nmrk-1 Molybdopterin synthase catalytic subunit in Caenorhabditis elegans

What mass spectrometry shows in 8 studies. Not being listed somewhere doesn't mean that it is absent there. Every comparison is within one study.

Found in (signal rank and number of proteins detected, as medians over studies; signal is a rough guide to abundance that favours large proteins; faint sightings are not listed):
• young adult; rank 1800 of 5400 (1 study)
• whole animal; rank 2600 of 4700 (2 studies, 2400 to 2900)
• whole organism; rank 3300 of 5100 (3 studies, 3000 to 3300)

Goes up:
• insoluble fraction of lysate from non-synchronized hsp-17 deletion Caenorhabditis elegans heated at 37 °C; added Sip1 vs no added chaperone: 2.5× (n=4)

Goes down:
• 1-day-old adult Caenorhabditis elegans wild-type worms; cisplatin (300 ug/ml, 6 h) vs untreated: 3.5× (n=4)

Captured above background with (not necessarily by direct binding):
• antiserum co-immunoprecipitations from lysate of mixed-stage Caenorhabditis elegans worms; Sip1 pull-down vs pre-immune serum control, at 37 °C: 5.2× (n=3)
• antiserum co-immunoprecipitations from lysate of mixed-stage Caenorhabditis elegans worms; Hsp16.2 pull-down vs pre-immune serum control, at 37 °C: 9.4× (n=3)
• streptavidin pull-downs of biotinylated proteins from whole L4/young adult Caenorhabditis elegans MP3 strain; SUTU-7::TurboID pull-down vs SEC-61.B TurboID control: quantified only in SUTU-7 bait (n=3)